Liver phosphatidylcholine and phosphatidylinositol species in Scd1-defective versus wild-type mice

The liver is a major site of stearoyl-CoA desaturase 1 (SCD1) activity. SCD1 converts saturated palmitate and stearate into the monounsaturated palmitoleate (16:1) and oleate (18:1). Livers of 6-week-old male mice homozygous for the loss-of-function Scd1 ab-2J allele were compared with wild-type livers. Selected phosphatidylcholine (PC) and phosphatidylinositol (PI) species were measured by targeted LC-MS/MS.

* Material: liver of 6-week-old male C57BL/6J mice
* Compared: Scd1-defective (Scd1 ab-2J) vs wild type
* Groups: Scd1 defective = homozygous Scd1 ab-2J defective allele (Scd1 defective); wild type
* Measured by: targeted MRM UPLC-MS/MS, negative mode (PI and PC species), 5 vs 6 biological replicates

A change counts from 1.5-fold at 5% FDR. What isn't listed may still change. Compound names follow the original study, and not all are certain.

Of 44 compounds tested, 10 were higher and 23 lower in “Scd1 defective” than in “wild type”.

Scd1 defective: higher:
* PC 18:0_22:6 | 3x, q=2e-08
* PI 18:0_22:6 | 2.8x, q=4e-07
* PI 18:0_22:5 | 2.6x, q=2e-05
* PC 18:0_22:5 | 2.4x, q=0.0009
* PC 18:0_18:2 | 1.9x, q=1e-07
* PC 16:0_22:6 | 1.8x, q=2e-06
* PC 16:0_22:5 | 1.7x, q=0.003
* PI 16:0_18:2 | 1.7x, q=0.0002
* PC 16:0_18:2 | 1.6x, q=3e-06
* PI 18:0_18:2 | 1.5x, q=0.002

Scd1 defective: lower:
* PI 16:1_18:1 | 27x, q=3e-06
* PC 16:1_18:1 | 22x, q=3e-11
* PI 18:1_18:1 | 17x, q=6e-07
* PC 18:1_18:1 | 13x, q=2e-08
* PC 16:1_20:4 | 13x, q=8e-11
* PC 16:0_16:1 | 8.9x, q=1e-09
* PI 18:1_20:3 | 8.8x, q=3e-08
* PC 18:1_22:4 | 8.2x, q=1e-07
* PI 18:1_20:4 | 7.9x, q=1e-07
* PC 18:1_20:4 | 5.6x, q=1e-07
* PC 18:1_20:3 | 5.4x, q=4e-07
* PI 18:1_22:4 | 4.8x, q=0.001
* PI 18:1_18:2 | 4.3x, q=1e-06
* PI 16:0_18:1 | 3.4x, q=1e-05
* PC 16:0_22:4 | 3x, q=5e-07
* PC 18:1_18:2 | 3x, q=3e-06
* PC 16:0_18:1 | 2.7x, q=2e-08
* PC 18:1_22:5 | 2.6x, q=6e-07
* PI 18:0_18:1 | 2.5x, q=0.002
* PC 18:0_18:1 | 1.9x, q=1e-06
* PC 18:1_22:6 | 1.6x, q=6e-05
* PC 18:0_22:4 | 1.6x, q=0.0005
* PI 16:0_20:4 | 1.5x, q=0.0003

The deepest losses are in species built from two monounsaturated chains: PI 16:1_18:1 falls 26.8-fold, PC 16:1_18:1 21.8-fold and PI 18:1_18:1 16.6-fold. The rises are modest and favour stearate paired with docosahexaenoate or docosapentaenoate, such as PC 18:0_22:6 (up 3-fold).